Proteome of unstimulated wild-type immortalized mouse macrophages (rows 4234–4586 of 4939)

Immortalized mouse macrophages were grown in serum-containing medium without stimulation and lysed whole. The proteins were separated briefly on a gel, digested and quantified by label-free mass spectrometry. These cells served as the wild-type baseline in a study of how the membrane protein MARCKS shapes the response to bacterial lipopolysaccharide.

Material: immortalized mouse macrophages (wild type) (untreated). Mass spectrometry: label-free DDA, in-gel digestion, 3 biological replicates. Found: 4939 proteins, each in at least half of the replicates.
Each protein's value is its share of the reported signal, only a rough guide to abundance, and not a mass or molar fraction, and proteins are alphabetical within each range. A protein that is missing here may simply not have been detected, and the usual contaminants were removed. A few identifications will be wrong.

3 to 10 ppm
Aars2 (Alanine--tRNA ligase, mitochondrial); Abitram (Protein Abitram); Acad10 (Acyl-CoA dehydrogenase family member 10); Acss1 (Acetyl-coenzyme A synthetase 2-like, mitochondrial); Adat3 (Probable inactive tRNA-specific adenosine deaminase-like protein 3); Aga (N(4)-(beta-N-acetylglucosaminyl)-L-asparaginase); Agpat1 (1-acyl-sn-glycerol-3-phosphate acyltransferase alpha); Ap5b1 (AP-5 complex subunit beta-1); Appl1 (DCC-interacting protein 13-alpha); Arrdc1 (Arrestin domain-containing protein 1); Ascc3 (Activating signal cointegrator 1 complex subunit 3); Atad5 (ATPase family AAA domain-containing protein 5); Atp2a1 (Sarcoplasmic/endoplasmic reticulum calcium ATPase 1); Bcl7c (B-cell CLL/lymphoma 7 protein family member C); Birc5 (Baculoviral IAP repeat-containing protein 5); Bloc1s4 (Biogenesis of lysosome-related organelles complex 1 subunit 4); Calcoco1 (Calcium-binding and coiled-coil domain-containing protein 1); Cnot2 (CCR4-NOT transcription complex subunit 2); Cpeb4 (Cytoplasmic polyadenylation element-binding protein 4); Cyp27a1 (Sterol 26-hydroxylase, mitochondrial); Daxx (Death domain-associated protein 6); Dnajc15 (DnaJ homolog subfamily C member 15); Eaf1 (ELL-associated factor 1); Ehmt1 (Histone-lysine N-methyltransferase EHMT1); Eml3 (Echinoderm microtubule-associated protein-like 3); Eral1 (GTPase Era, mitochondrial); Fancd2 (Fanconi anemia group D2 protein homolog); Fanci (Fanconi anemia group I protein homolog).
Fmn1 (Formin-1); Fntb (Protein farnesyltransferase subunit beta); Fpgs (Folylpolyglutamate synthase, mitochondrial); Galc (Galactocerebrosidase); Gda (Guanine deaminase); Gde1 (Glycerophosphodiester phosphodiesterase 1); Gga3 (ADP-ribosylation factor-binding protein GGA3); Gxylt1 (Glucoside xylosyltransferase 1); Hectd3 (E3 ubiquitin-protein ligase HECTD3); Hikeshi (Protein Hikeshi); Hmg20a (High mobility group protein 20A); Hspbap1 (HSPB1-associated protein 1); Il16 (Pro-interleukin-16); Iqsec1 (IQ motif and SEC7 domain-containing protein 1); Isca2 (Iron-sulfur cluster assembly 2 homolog, mitochondrial); Kct2 (Keratinocyte-associated transmembrane protein 2); Kdm8 (Bifunctional peptidase and arginyl-hydroxylase JMJD5); Lgals8 (Galectin-8); Lztfl1 (Leucine zipper transcription factor-like protein 1); Mafg (Transcription factor MafG); Mrpl30 (Large ribosomal subunit protein uL30m); Mtfr2 (Mitochondrial fission regulator 2); Nab2 (NGFI-A-binding protein 2); Ndor1 (NADPH-dependent diflavin oxidoreductase 1); Ndufa3 (NADH dehydrogenase [ubiquinone] 1 alpha subcomplex subunit 3); Ndufaf6 (NADH dehydrogenase (ubiquinone) complex I, assembly factor 6); Nkap (NF-kappa-B-activating protein); Nsd3 (Histone-lysine N-methyltransferase NSD3).
Nubp1 (Cytosolic Fe-S cluster assembly factor NUBP1); Ogn (Mimecan); Oma1 (Metalloendopeptidase OMA1, mitochondrial); Pmf1 (Polyamine-modulated factor 1); Ppm1h (Protein phosphatase 1H); Ppp1r2 (Protein phosphatase inhibitor 2); Prkrip1 (PRKR-interacting protein 1); Rab7b (Ras-related protein Rab-7b); Rabac1 (Prenylated Rab acceptor protein 1); Rasal3 (RAS protein activator like-3); Rsrc2 (Arginine/serine-rich coiled-coil protein 2); Serpinb2 (Plasminogen activator inhibitor 2, macrophage); Setd1a (Histone-lysine N-methyltransferase SETD1A); Sin3b (Paired amphipathic helix protein Sin3b); Slc30a5 (Proton-coupled zinc antiporter SLC30A5); Slc39a11 (Zinc transporter ZIP11); Slco4a1 (Solute carrier organic anion transporter family member 4A1); Smap (Small acidic protein); Sntb2 (Beta-2-syntrophin); Snx24 (Sorting nexin-24); Sp110 (Sp110 nuclear body protein); Spast (Spastin); Srp19 (Signal recognition particle 19 kDa protein); Stn1 (CST complex subunit STN1); Tango2 (Transport and Golgi organization 2 homolog); Tmem63a (Mechanosensitive cation channel TMEM63A); Traf2 (TNF receptor-associated factor 2); Trafd1 (TRAF-type zinc finger domain-containing protein 1).
Trim56 (E3 ubiquitin-protein ligase TRIM56); Ube2v2 (Ubiquitin-conjugating enzyme E2 variant 2); Uxs1 (UDP-glucuronic acid decarboxylase 1); Zdhhc21 (Palmitoyltransferase ZDHHC21); Znf687 (Zinc finger protein 687).

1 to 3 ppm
Add3 (Gamma-adducin); Aif1 (Allograft inflammatory factor 1); Akt2 (RAC-beta serine/threonine-protein kinase); Aldh6a1 (Methylmalonate-semialdehyde/malonate-semialdehyde dehydrogenase [acylating], mitochondrial); Aldh7a1 (Alpha-aminoadipic semialdehyde dehydrogenase); Amd1 (S-adenosylmethionine decarboxylase proenzyme 1); Ampd3 (AMP deaminase 3); Ankmy2 (Ankyrin repeat and MYND domain-containing protein 2).
Ap4b1 (AP-4 complex subunit beta-1); Arhgap11a (Rho GTPase-activating protein 11A); Arhgap22 (Rho GTPase-activating protein 22); Arih2 (E3 ubiquitin-protein ligase ARIH2); Arl14ep (ARL14 effector protein); Arsg (Arylsulfatase G); Ascc2 (Activating signal cointegrator 1 complex subunit 2); Asf1a (Histone chaperone ASF1A).
Atg101 (Autophagy-related protein 101); Avl9 (Late secretory pathway protein AVL9 homolog); Bag3 (BAG family molecular chaperone regulator 3); Bcl2l11 (Bcl-2-like protein 11); Brd1 (Bromodomain-containing protein 1); C3ar1 (C3a anaphylatoxin chemotactic receptor); Ca13 (Carbonic anhydrase 13); Calhm2 (Calcium homeostasis modulator protein 2).
Camlg (Guided entry of tail-anchored proteins factor CAMLG); Carhsp1 (Calcium-regulated heat stable protein 1); Cast (Calpastatin); Ccdc127 (Coiled-coil domain-containing protein 127); Ccm2 (Cerebral cavernous malformations protein 2 homolog); Cdk12 (Cyclin-dependent kinase 12); Cdkal1 (Threonylcarbamoyladenosine tRNA methylthiotransferase); Cenpe (Centromere-associated protein E).
Cfap298 (Cilia- and flagella-associated protein 298); Chmp5 (Charged multivesicular body protein 5); Chst14 (Carbohydrate sulfotransferase 14); Cinp (Cyclin-dependent kinase 2-interacting protein); Cit (Citron Rho-interacting kinase); Ckap2l (Cytoskeleton-associated protein 2-like); Clec4a (C-type lectin domain family 4 member A); Cnot3 (CCR4-NOT transcription complex subunit 3).
Coil (Coilin); Csnk1e (Casein kinase I isoform epsilon); Ctdspl2 (CTD small phosphatase-like protein 2); Ctu1 (Cytoplasmic tRNA 2-thiolation protein 1); Cyb5r4 (Cytochrome b5 reductase 4); Dctn5 (Dynactin subunit 5); Dctn6 (Dynactin subunit 6); Ddx11 (ATP-dependent DNA helicase DDX11).
Dennd6a (Protein DENND6A); Dlgap5 (Disks large-associated protein 5); Dnajb14 (DnaJ homolog subfamily B member 14); Dnajc16 (DnaJ homolog subfamily C member 16); Dnajc25 (DnaJ homolog subfamily C member 25); Dock4 (Dedicator of cytokinesis protein 4); Dpcd (Protein DPCD); Ears2 (Nondiscriminating glutamyl-tRNA synthetase EARS2, mitochondrial).
Echdc3 (Enoyl-CoA hydratase domain-containing protein 3, mitochondrial); Ect2 (Protein ECT2); Eef1akmt2 (EEF1A lysine methyltransferase 2); Efr3a (Protein EFR3 homolog A); Ehmt2 (Histone-lysine N-methyltransferase EHMT2); Elp5 (Elongator complex protein 5); Epm2aip1 (EPM2A-interacting protein 1); Erg28 (Ergosterol biosynthetic protein 28 homolog).
Ergic2 (Endoplasmic reticulum-Golgi intermediate compartment protein 2); Exoc6 (Exocyst complex component 6); Exoc6b (Exocyst complex component 6B); Fahd2a (Oxaloacetate tautomerase Fahd2a, mitochondrial); Fam32a (Protein FAM32A); Fam76b (Protein FAM76B); Fars2 (Phenylalanine--tRNA ligase, mitochondrial); Fblim1 (Filamin-binding LIM protein 1).
Fbxo7 (F-box only protein 7); Fcsk (L-fucose kinase); Fhip2a (FHF complex subunit HOOK interacting protein 2A); Flnc (Filamin-C); Fuca2 (Plasma alpha-L-fucosidase); Fuom (Fucose mutarotase); Gabpb2 (GA-binding protein subunit beta-2); Galt (Galactose-1-phosphate uridylyltransferase).
Gemin2 (Gem-associated protein 2); Ghdc (GH3 domain-containing protein); Gna12 (Guanine nucleotide-binding protein subunit alpha-12); Gng2 (Guanine nucleotide-binding protein G(I)/G(S)/G(O) subunit gamma-2); Gnpat (Dihydroxyacetone phosphate acyltransferase); Gnptg (N-acetylglucosamine-1-phosphotransferase subunit gamma); Gpn3 (GPN-loop GTPase 3); Gpsm3 (G-protein-signaling modulator 3).
Gramd1b (Protein Aster-B); Gtpbp3 (5-taurinomethyluridine-[tRNA] synthase subunit GTPB3, mitochondrial); Guk1 (Guanylate kinase); Hdac6 (Protein deacetylase HDAC6); Heatr5b (HEAT repeat-containing protein 5B); Helz2 (3'-5' exoribonuclease HELZ2); Hemk2 (Methyltransferase HEMK2); Homer3 (Homer protein homolog 3).
Hook3 (Protein Hook homolog 3); Hsd17b7 (3-keto-steroid reductase/17-beta-hydroxysteroid dehydrogenase 7); Hspa4l (Heat shock 70 kDa protein 4L); Ifih1 (Interferon-induced helicase C domain-containing protein 1); Inpp5f (Phosphatidylinositide phosphatase SAC2); Ints12 (Integrator complex subunit 12); Ints2 (Integrator complex subunit 2); Irf8 (Interferon regulatory factor 8).
Isoc2b (Isochorismatase domain-containing protein 2B); Itpr3 (Inositol 1,4,5-trisphosphate-gated calcium channel ITPR3); Jup (Junction plakoglobin); Khdc4 (KH homology domain-containing protein 4); Kin (DNA/RNA-binding protein KIN17); Knl1 (Outer kinetochore KNL1 complex subunit KNL1); Lacc1 (Purine nucleoside phosphorylase LACC1); Lclat1 (Lysocardiolipin acyltransferase 1).
Lemd2 (LEM domain-containing protein 2); Lemd3 (Inner nuclear membrane protein Man1); Maged1 (Melanoma-associated antigen D1); Malt1 (Mucosa-associated lymphoid tissue lymphoma translocation protein 1 homolog); Man2a2 (Alpha-mannosidase 2x); Map3k2 (Mitogen-activated protein kinase kinase kinase 2); Map4k4 (Mitogen-activated protein kinase kinase kinase kinase 4); Mapk8 (Mitogen-activated protein kinase 8).
Mapkap1 (Target of rapamycin complex 2 subunit MAPKAP1); Mbnl2 (Muscleblind-like protein 2); Mcee (Methylmalonyl-CoA epimerase, mitochondrial); Mcfd2 (Multiple coagulation factor deficiency protein 2 homolog); Mcu (Calcium uniporter protein, mitochondrial); Mdp1 (Magnesium-dependent phosphatase 1); Med12 (Mediator of RNA polymerase II transcription subunit 12); Med22 (Mediator of RNA polymerase II transcription subunit 22).
Mettl2 (tRNA N(3)-cytidine methyltransferase METTL2); Mettl26 (Methyltransferase-like 26); Mfsd1 (Lysosomal dipeptide transporter MFSD1); Mib1 (E3 ubiquitin-protein ligase MIB1); Micu1 (Calcium uptake protein 1, mitochondrial); Micu2 (Calcium uptake protein 2, mitochondrial); Mief1 (Mitochondrial dynamics protein MID51); Milr1 (Allergin-1).
Mios (GATOR2 complex protein MIOS); Mlst8 (Target of rapamycin complex subunit LST8); Mrgbp (MRG/MORF4L-binding protein); Mrpl51 (Large ribosomal subunit protein mL51); Mto1 (5-taurinomethyluridine-[tRNA] synthase subunit MTO1, mitochondrial); Mvb12a (Multivesicular body subunit 12A); Myh1 (Myosin-1); Nab1 (NGFI-A-binding protein 1).
Nckipsd (NCK-interacting protein with SH3 domain); Ncoa3 (Nuclear receptor coactivator 3); Ndufab1 (Acyl carrier protein, mitochondrial); Ndufaf3 (NADH dehydrogenase [ubiquinone] 1 alpha subcomplex assembly factor 3); Nenf (Neudesin); Nfx1 (Transcriptional repressor NF-X1); Nipbl (Nipped-B-like protein); Nkrf (NF-kappa-B-repressing factor).
Notch2 (Neurogenic locus notch homolog protein 2); Nr2c1 (Nuclear receptor subfamily 2 group C member 1); Nsmce1 (Non-structural maintenance of chromosomes element 1 homolog); Nsun4 (5-cytosine rRNA methyltransferase NSUN4); Nudt4 (Diphosphoinositol polyphosphate phosphohydrolase 2); Nufip1 (FMR1-interacting protein NUFIP1); Nusap1 (Nucleolar and spindle-associated protein 1); Pank3 (Pantothenate kinase 3).
Pdcl (Phosducin-like protein); Pex16 (Peroxisomal membrane protein PEX16); Phka1 (Phosphorylase b kinase regulatory subunit alpha, skeletal muscle isoform); Pik3c2a (Phosphatidylinositol 4-phosphate 3-kinase C2 domain-containing subunit alpha); Pimreg (Protein PIMREG); Pinx1 (PIN2/TERF1-interacting telomerase inhibitor 1); Pip4p1 (Type 1 phosphatidylinositol 4,5-bisphosphate 4-phosphatase); Plscr3 (Phospholipid scramblase 3).
Pnpla6 (Patatin-like phospholipase domain-containing protein 6); Pol (Retrovirus-related Pol polyprotein); Pole2 (DNA polymerase epsilon subunit 2); Polr1h (DNA-directed RNA polymerase I subunit RPA12); Polr3d (DNA-directed RNA polymerase III subunit RPC4); Polr3g (DNA-directed RNA polymerase III subunit RPC7); Pphln1 (Periphilin-1); Ppox (Protoporphyrinogen oxidase).
Ppp1r14b (Protein phosphatase 1 regulatory subunit 14B); Ppt2 (Lysosomal thioesterase PPT2); Prkcb (Protein kinase C beta type); Prkdc (DNA-dependent protein kinase catalytic subunit); Prorp (Mitochondrial ribonuclease P catalytic subunit); Psen1 (Presenilin-1); Ptpn18 (Tyrosine-protein phosphatase non-receptor type 18); Ptpn7 (Tyrosine-protein phosphatase non-receptor type 7).
Q3TQI7 (Splicing factor C9orf78 homolog); Q3U6N9 (UPF0488 protein C8orf33 homolog); Q5XFZ0 (UPF0711 protein C18orf21 homolog); Q8R3Y5 (Uncharacterized protein C19orf47 homolog); Rab5if (GEL complex subunit OPTI); Rabepk (Rab9 effector protein with kelch motifs); Ralgapb (Ral GTPase-activating protein subunit beta); Rbbp9 (Serine hydrolase RBBP9).
Rcsd1 (CapZ-interacting protein); Recql4 (ATP-dependent DNA helicase Q4); Reps1 (RalBP1-associated Eps domain-containing protein 1); Retreg2 (Reticulophagy regulator 2); Rfk (Riboflavin kinase); Rin2 (Ras and Rab interactor 2); Rnf115 (E3 ubiquitin-protein ligase RNF115); Runx1 (Runt-related transcription factor 1).
Rxra (Retinoic acid receptor RXR-alpha); Saa3 (Serum amyloid A-3 protein); Sap130 (Histone deacetylase complex subunit SAP130); Sash1 (SAM and SH3 domain-containing protein 1); Sbf1 (Myotubularin-related protein 5); Sco1 (Protein SCO1 homolog, mitochondrial); Scrn3 (Secernin-3); Secisbp2l (Selenocysteine insertion sequence-binding protein 2-like).
Selenos (Selenoprotein S); Sestd1 (SEC14 domain and spectrin repeat-containing protein 1); Sfswap (Splicing factor, suppressor of white-apricot homolog); Sharpin (Sharpin); Shoc2 (Leucine-rich repeat protein SHOC-2); Shprh (E3 ubiquitin-protein ligase SHPRH); Sik3 (Serine/threonine-protein kinase SIK3); Sirt5 (NAD-dependent protein deacylase sirtuin-5, mitochondrial).
Slain2 (SLAIN motif-containing protein 2); Slc33a1 (Acetyl-coenzyme A transporter 1); Slc35b1 (Solute carrier family 35 member B1); Slc44a1 (Choline transporter-like protein 1); Smarcd1 (SWI/SNF-related matrix-associated actin-dependent regulator of chromatin subfamily D member 1); Snta1 (Alpha-1-syntrophin); Snx15 (Sorting nexin-15); Sp3 (Transcription factor Sp3).
Spc25 (Kinetochore protein Spc25); Spred1 (Sprouty-related, EVH1 domain-containing protein 1); Sra1 (Steroid receptor RNA activator 1); Stat5b (Signal transducer and activator of transcription 5B); Sugp1 (SURP and G-patch domain-containing protein 1); Sumf1 (Formylglycine-generating enzyme); Swi5 (DNA repair protein SWI5 homolog); Tacc2 (Transforming acidic coiled-coil-containing protein 2).
Taf6l (TAF6-like RNA polymerase II p300/CBP-associated factor-associated factor 65 kDa subunit 6L); Tango6 (Transport and Golgi organization protein 6 homolog); Taok1 (Serine/threonine-protein kinase TAO1); Tatdn1 (Deoxyribonuclease TATDN1); Tceanc2 (Transcription elongation factor A N-terminal and central domain-containing protein 2); Tdp2 (Tyrosyl-DNA phosphodiesterase 2); Tent4b (Terminal nucleotidyltransferase 4B); Tgfb1 (Transforming growth factor beta-1 proprotein).
Timmdc1 (Complex I assembly factor TIMMDC1, mitochondrial); Tmem177 (Transmembrane protein 177); Tmem68 (DGAT1/2-independent enzyme synthesizing storage lipids); Tor2a (Torsin-2A); Trim14 (Tripartite motif-containing protein 14); Trmt11 (tRNA (guanine(10)-N(2))-methyltransferase TRMT11); Trmt44 (Probable tRNA (uracil-O(2)-)-methyltransferase); Trub1 (Pseudouridylate synthase TRUB1).
Tsr3 (18S rRNA aminocarboxypropyltransferase); Tssc4 (U5 small nuclear ribonucleoprotein TSSC4); Uevld (Ubiquitin-conjugating enzyme E2 variant 3); Usp46 (Ubiquitin carboxyl-terminal hydrolase 46); Utp23 (rRNA-processing protein UTP23 homolog); Vcpkmt (Protein N-lysine methyltransferase METTL21D); Vps13a (Intermembrane lipid transfer protein VPS13A); Wac (WW domain-containing adapter protein with coiled-coil).
Wbp4 (WW domain-binding protein 4); Wdfy3 (WD repeat and FYVE domain-containing protein 3); Whr1 (Winged helix repair factor 1); Wwp2 (NEDD4-like E3 ubiquitin-protein ligase WWP2); Zcrb1 (Zinc finger CCHC-type and RNA-binding motif-containing protein 1); Znf280c (Zinc finger protein 280C); Znf512 (Zinc finger protein 512); Zwint (Outer kinetochore KNL1 complex subunit ZWINT).